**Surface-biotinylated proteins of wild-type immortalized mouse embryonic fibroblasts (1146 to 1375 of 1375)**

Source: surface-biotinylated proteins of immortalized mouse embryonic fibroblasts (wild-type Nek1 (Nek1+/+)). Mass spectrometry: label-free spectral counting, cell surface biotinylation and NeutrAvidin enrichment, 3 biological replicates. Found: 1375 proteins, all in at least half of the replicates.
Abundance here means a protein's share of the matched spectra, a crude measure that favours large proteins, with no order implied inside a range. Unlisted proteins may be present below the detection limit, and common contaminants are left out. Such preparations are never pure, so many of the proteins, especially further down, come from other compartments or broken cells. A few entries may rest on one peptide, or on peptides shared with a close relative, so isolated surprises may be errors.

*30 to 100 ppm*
gene,protein,usual location
Abcb1b,ATP-dependent translocase ABCB1,cell membrane and apical cell membrane
Acads,"Short-chain specific acyl-CoA dehydrogenase, mitochondrial",mitochondrion
Acot9,"Acyl-coenzyme A thioesterase 9, mitochondrial",mitochondrion
Acsf2,"Medium-chain acyl-CoA ligase ACSF2, mitochondrial",mitochondrion
Acsl4,Long-chain-fatty-acid--CoA ligase 4,mitochondrion and peroxisome
Acsl5,Long-chain-fatty-acid--CoA ligase 5,mitochondrion and endoplasmic reticulum
Actl6a,Actin-like protein 6A,nucleus
Actr10,Actin-related protein 10,cytoplasm and cytoskeleton
Adpgk,ADP-dependent glucokinase,secreted
Adprh,ADP-ribosylhydrolase ARH1,
Alyref2,Aly/REF export factor 2,nucleus and cytoplasm
Anapc1,Anaphase-promoting complex subunit 1,
Ankrd17,Ankyrin repeat domain-containing protein 17,cytoplasm and nucleus
Ano6,Anoctamin-6,cell membrane
Ap3b1,AP-3 complex subunit beta-1,cytoplasmic vesicle and clathrin-coated vesicle membrane
Apex1,DNA repair nuclease/redox regulator APEX1,nucleus and nucleolus
Arhgef2,Rho guanine nucleotide exchange factor 2,cytoplasm and cytoskeleton
Arl6ip5,PRA1 family protein 3,endoplasmic reticulum and cell membrane
Atad3a,ATPase family AAA domain-containing protein 3A,mitochondrion
Atp2b4,Plasma membrane calcium-transporting ATPase 4,membrane and cell projection
Atp5mg,"ATP synthase F(0) complex subunit g, mitochondrial",mitochondrion
Atp5po,"ATP synthase peripheral stalk subunit OSCP, mitochondrial",mitochondrion
Atxn10,Ataxin-10,cytoplasm and perinuclear region
Atxn2l,Ataxin-2-like protein,membrane and cytoplasm
Bcas3,BCAS3 microtubule associated cell migration factor,nucleus and cytoplasm
Camk2d,Calcium/calmodulin-dependent protein kinase type II subunit delta,cell membrane and sarcolemma
Cc2d1a,Coiled-coil and C2 domain-containing protein 1A,cytoplasm and nucleus
Ccar1,Cell division cycle and apoptosis regulator protein 1,cytoplasm and perinuclear region
Cep170,Centrosomal protein of 170 kDa,cytoplasm and cytoskeleton
Cfdp1,Craniofacial development protein 1,chromosome and centromere
Cgn,Cingulin,cell junction and tight junction
Chchd3,MICOS complex subunit Mic19,mitochondrion and cytoplasm
Clasp1,CLIP-associating protein 1,cytoplasm and cytoskeleton
Cluh,Clustered mitochondria protein homolog,cytoplasm and cytoplasmic granule
Col6a1,Collagen alpha-1(VI) chain,secreted and extracellular space
Commd3,COMM domain-containing protein 3,cytoplasm and nucleus
Csrp2,Cysteine and glycine-rich protein 2,nucleus
Ctps2,CTP synthase 2,
Cttnbp2nl,CTTNBP2 N-terminal-like protein,cell projection and lamellipodium
Cuta,Protein CutA,
Dbnl,Drebrin-like protein,cytoplasm and cytoskeleton
Dhrs7b,Dehydrogenase/reductase SDR family member 7B,endoplasmic reticulum
Dhx36,ATP-dependent DNA/RNA helicase DHX36,nucleus and cytoplasm
Dhx38,DEAH (Asp-Glu-Ala-His) box polypeptide 38,
Dnm1,Dynamin-1,cell membrane and membrane
Dnpep,Aspartyl aminopeptidase,cytoplasm
Dock11,Dedicator of cytokinesis protein 11,
Dok1,Docking protein 1,cytoplasm and nucleus
Dph2,2-(3-amino-3-carboxypropyl)histidine synthase subunit 2,
Dstn,Destrin,
Echdc1,Ethylmalonyl-CoA decarboxylase,cytoplasm and cytosol
Efl1,Elongation factor-like GTPase 1,
Eif3e,Eukaryotic translation initiation factor 3 subunit E,cytoplasm and nucleus
Eloc,Elongin-C,nucleus
Elp1,Elongator complex protein 1,cytoplasm and nucleus
Erlin1,Erlin-1,endoplasmic reticulum
Erlin2,Erlin-2,endoplasmic reticulum
Etfb,Electron transfer flavoprotein subunit beta,mitochondrion
Ewsr1,RNA-binding protein EWS,nucleus and cytoplasm
Exoc2,Exocyst complex component 2,midbody and midbody ring
Exosc7,Exosome complex exonuclease RRP42,nucleus and nucleolus
F3,Tissue factor,membrane
Fads2,Acyl-CoA 6-desaturase,endoplasmic reticulum
Far1,Fatty acyl-CoA reductase 1,peroxisome
Fblim1,Filamin-binding LIM protein 1,cell junction and focal adhesion
Fermt2,Fermitin family homolog 2,cytoplasm and cell cortex
Fhl1,Four and a half LIM domains protein 1,cytoplasm and nucleus
Flot1,Flotillin-1,cell membrane and endosome
Flot2,Flotillin-2,cell membrane and membrane
Fv4,Retrovirus-related Env polyprotein from Fv-4 locus,
G6pdx,Glucose-6-phosphate 1-dehydrogenase X,cytoplasm and cytosol
Gatad2a,Transcriptional repressor p66 alpha,nucleus and chromosome
Gdpd1,Lysophospholipase D GDPD1,cytoplasm and membrane
Gins4,DNA replication complex GINS protein SLD5,nucleus and chromosome
Gnai3,Guanine nucleotide-binding protein G(i) subunit alpha-3,cytoplasm and cell membrane
Golt1b,Vesicle transport protein GOT1B,Golgi
Gorasp2,Golgi reassembly-stacking protein 2,Golgi and endoplasmic reticulum
Grsf1,G-rich sequence factor 1,mitochondrion
Gstp2,Glutathione S-transferase P 2,
Gtpbp1,GTP-binding protein 1,cytoplasm
Hdgf,Hepatoma-derived growth factor,nucleus and cytoplasm
Hk2,Hexokinase-2,mitochondrion and cytoplasm
Hmgcs2,"Hydroxymethylglutaryl-CoA synthase, mitochondrial",mitochondrion
Hmox2,Heme oxygenase 2,microsome membrane and endoplasmic reticulum
Hnrnpc,Heterogeneous nuclear ribonucleoproteins C1/C2,nucleus
Hnrnph3,Heterogeneous nuclear ribonucleoprotein H3,
Hook3,Protein Hook homolog 3,cytoplasm and cytoskeleton
Hsd17b11,Estradiol 17-beta-dehydrogenase 11,endoplasmic reticulum and lipid droplet
Ifrd1,Interferon-related developmental regulator 1,
Ints9,Integrator complex subunit 9,nucleus and cytoplasm
Irf2bp1,Interferon regulatory factor 2-binding protein 1,nucleus
Isoc1,Isochorismatase domain-containing protein 1,
Kif20a,Kinesin-like protein KIF20A,Golgi and cytoplasm
Klc1,Kinesin light chain 1,cell projection and growth cone
Kntc1,Kinetochore-associated protein 1,cytoplasm and nucleus
Kras,GTPase KRas,cell membrane and endomembrane system
Larp4b,La-related protein 4B,cytoplasm and cytosol
Lmo7,LIM domain only 7,
LOC72520,LOC72520 protein,
Lyar,Cell growth-regulating nucleolar protein,nucleus and nucleolus
Mat2b,Methionine adenosyltransferase 2 subunit beta,
Mfn1,Mitofusin-1,mitochondrion
Micall2,MICAL-like protein 2,cell membrane and cell junction
Mkln1,Muskelin,cytoplasm and cytosol
Mob1b,MOB kinase activator 1B,cytoplasm and nucleus
Mrpl16,Large ribosomal subunit protein uL16m,mitochondrion
Mrps5,Small ribosomal subunit protein uS5m,mitochondrion
Mtch1,Mitochondrial carrier homolog 1,mitochondrion
Mtch2,Mitochondrial carrier homolog 2,mitochondrion
Mtpn,Myotrophin,cytoplasm and nucleus
Mtx1,Metaxin-1,mitochondrion
Mtx2,Metaxin-2,mitochondrion
Mvp,Major vault protein,cytoplasm and nucleus
Myef2,Myelin expression factor 2,nucleus
Myl9,Myosin regulatory light polypeptide 9,cytoplasm and cytoskeleton
Nab2,NGFI-A-binding protein 2,nucleus
Nedd4l,E3 ubiquitin-protein ligase NEDD4-like,cytoplasm and Golgi
Nfyc,Nuclear transcription factor Y subunit gamma,nucleus
Nol6,Nucleolar protein 6,nucleus and nucleolus
Nop14,Nucleolar protein 14,nucleus and nucleolus
Nop58,Nucleolar protein 58,nucleus and nucleolus
Nopchap1,NOP protein chaperone 1,nucleus
Npm3,Nucleoplasmin-3,nucleus and nucleolus
Nradd,Death domain-containing membrane protein NRADD,cell membrane and nucleus
Optn,Optineurin,cytoplasm and perinuclear region
Osbp2,Oxysterol-binding protein 2,membrane and cytoplasmic vesicle
Osbpl11,Oxysterol-binding protein-related protein 11,late endosome membrane and Golgi
Oxsr1,Serine/threonine-protein kinase OSR1,cytoplasm
P4ha2,Prolyl 4-hydroxylase subunit alpha-2,endoplasmic reticulum
Paf1,RNA polymerase II-associated factor 1 homolog,nucleus
Parva,Alpha-parvin,cell junction and focal adhesion
Pcolce,Procollagen C-endopeptidase enhancer 1,secreted
Pcyox1l,Prenylcysteine oxidase 1-like,secreted
Pdap1,28 kDa heat- and acid-stable phosphoprotein,
Pdgfrb,Platelet-derived growth factor receptor beta,cell membrane and cytoplasmic vesicle
Pdha1,"Pyruvate dehydrogenase E1 component subunit alpha, somatic form, mitochondrial",mitochondrion
Pes1,Pescadillo homolog,nucleus and nucleolus
Pfdn2,Prefoldin subunit 2,nucleus and cytoplasm
Phax,Phosphorylated adapter RNA export protein,nucleus and nucleoplasm
Pkp2,Plakophilin-2,nucleus and cell junction
Pla2g4a,Cytosolic phospholipase A2,cytoplasm and Golgi
Plcb3,"1-phosphatidylinositol 4,5-bisphosphate phosphodiesterase beta-3",cytoplasm and membrane
Plin2,Perilipin-2,membrane and lipid droplet
Plpbp,Pyridoxal phosphate homeostasis protein,
Plrg1,Pleiotropic regulator 1,nucleus
Pmpcb,Mitochondrial-processing peptidase subunit beta,mitochondrion
Pnn,Pinin,nucleus and cell junction
Pnpt1,"Polyribonucleotide nucleotidyltransferase 1, mitochondrial",cytoplasm and mitochondrion
Pofut2,GDP-fucose protein O-fucosyltransferase 2,endoplasmic reticulum and Golgi
Pom121,Nuclear envelope pore membrane protein POM 121,nucleus and nuclear pore complex
Postn,Periostin,Golgi and secreted
Ppil3,Peptidyl-prolyl cis-trans isomerase-like 3,
Ppp1r10,Serine/threonine-protein phosphatase 1 regulatory subunit 10,nucleus and chromosome
Prkca,Protein kinase C alpha type,cytoplasm and cell membrane
Prkci,Protein kinase C iota type,cytoplasm and membrane
Ptgs2,Prostaglandin G/H synthase 2,microsome membrane and endoplasmic reticulum
Pus7,Pseudouridylate synthase 7 homolog,nucleus
Pygo2,Pygopus 2,
Rab11fip5,Rab11 family-interacting protein 5,cytoplasm and recycling endosome membrane
Rabl6,Rab-like protein 6,nucleus and cytoplasm
Ranbp1,Ran-specific GTPase-activating protein,
Rap1b,Ras-related protein Rap-1b,cell membrane and cytoplasm
Raver1,Ribonucleoprotein PTB-binding 1,nucleus and cytoplasm
Rcn2,Reticulocalbin-2,endoplasmic reticulum
Rhot1,Mitochondrial Rho GTPase 1,mitochondrion
Rif1,Telomere-associated protein RIF1,nucleus and chromosome
Rmdn3,Regulator of microtubule dynamics protein 3,mitochondrion and cytoplasm
Rnmt,mRNA cap guanine-N(7) methyltransferase,nucleus
Rpap3,RNA polymerase II-associated protein 3,
Rpl30,Large ribosomal subunit protein eL30,cytoplasm
Rpl36-ps3,60S ribosomal protein L36,
Rpl37a,Large ribosomal subunit protein eL43,cytoplasm
Rps23,Small ribosomal subunit protein uS12,cytoplasm and cytosol
Rras,Ras-related protein R-Ras,cell membrane
Rrm1,Ribonucleoside-diphosphate reductase large subunit,cytoplasm
Rrs1,Ribosome biogenesis regulatory protein homolog,nucleus and nucleolus
Scaf8,SR-related and CTD-associated factor 8,nucleus
Sec23ip,SEC23-interacting protein,cytoplasmic vesicle and copii-coated vesicle membrane
Sec24c,MKIAA0079 protein,
Set,Protein SET,cytoplasm and cytosol
Sh3glb1,Endophilin-B1,cytoplasm and Golgi
Skic3,Superkiller complex protein 3,cytoplasm and nucleus
Snap47,Synaptosomal-associated protein 47,endomembrane system and cytoplasm
Snap91,Clathrin coat assembly protein AP180,cell membrane and membrane
Snrpa,U1 small nuclear ribonucleoprotein A,nucleus
Snrpa1,U2 small nuclear ribonucleoprotein A',nucleus
Snx1,Sorting nexin-1,endosome membrane and Golgi
Son,Protein SON,nucleus
Spag9,C-Jun-amino-terminal kinase-interacting protein 4,cytoplasm and perinuclear region
Sptlc1,Serine palmitoyltransferase 1,endoplasmic reticulum
Ssr3,Translocon-associated protein subunit gamma,endoplasmic reticulum
Steap2,Metalloreductase STEAP2,cell membrane and endosome membrane
Sting1,Stimulator of interferon genes protein,endoplasmic reticulum and cytoplasm
Stk3,Serine/threonine-protein kinase 3,cytoplasm and nucleus
Stk4,Serine/threonine-protein kinase 4,cytoplasm and nucleus
Sucla2,"Succinate--CoA ligase [ADP-forming] subunit beta, mitochondrial",mitochondrion
Sufu,Suppressor of fused homolog,cytoplasm and nucleus
Sugt1,Protein SGT1 homolog,cytoplasm and nucleus
Supt6h,Transcription elongation factor SPT6,nucleus
Syne2,Nesprin-2,nucleus and sarcoplasmic reticulum membrane
Tia1,Cytotoxic granule associated RNA binding protein TIA1,nucleus and cytoplasm
Timm8a2,Putative mitochondrial import inner membrane translocase subunit Tim8 A-B,mitochondrion
Tollip,Toll-interacting protein,cytoplasm and endosome
Tomm40,Mitochondrial import receptor subunit TOM40 homolog,mitochondrion
Tra2a,Transformer-2 protein homolog alpha,nucleus
Trmt112,Multifunctional methyltransferase subunit TRM112-like protein,nucleus and nucleoplasm
Trmt6,tRNA (adenine(58)-N(1))-methyltransferase non-catalytic subunit TRM6,nucleus
Ttc27,Tetratricopeptide repeat protein 27,
Txn,Thioredoxin,nucleus and cytoplasm
Uba1y,Ubiquitin-like modifier-activating enzyme 1 Y,
Ubqln2,Ubiquilin-2,cytoplasm and nucleus
Ubr5,E3 ubiquitin-protein ligase UBR5,nucleus and cytoplasm
Ufl1,E3 UFM1-protein ligase 1,endoplasmic reticulum and cytoplasm
Uqcrc1,"Cytochrome b-c1 complex subunit 1, mitochondrial",mitochondrion
Usp10,Ubiquitin carboxyl-terminal hydrolase 10,cytoplasm and nucleus
Usp14,Ubiquitin carboxyl-terminal hydrolase 14,cytoplasm and cell membrane
Utp14a,U3 small nucleolar RNA-associated protein 14 homolog A,nucleus and nucleolus
Wasf2,Actin-binding protein WASF2,cytoplasm and cytoskeleton
Washc1,WASH complex subunit 1,early endosome membrane and recycling endosome membrane
Washc4,WASH complex subunit 4,early endosome
Wdr75,WD repeat-containing protein 75,nucleus and nucleolus
Wdr82,WD repeat-containing protein 82,nucleus and chromosome
Wwc2,Protein WWC2,cytoplasm and cytosol
Xpnpep3,Xaa-Pro aminopeptidase 3,mitochondrion and cytoplasm
Xpo4,Exportin-4,cytoplasm and nucleus
Xpot,Exportin-T,nucleus and cytoplasm
Zc3h15,Zinc finger CCCH domain-containing protein 15,cytoplasm and nucleus
Zc3h7b,Zinc finger CCCH type-containing 7B,
Znf207,BUB3-interacting and GLEBS motif-containing protein ZNF207,nucleus and chromosome
Znf326,DBIRD complex subunit ZNF326,nucleus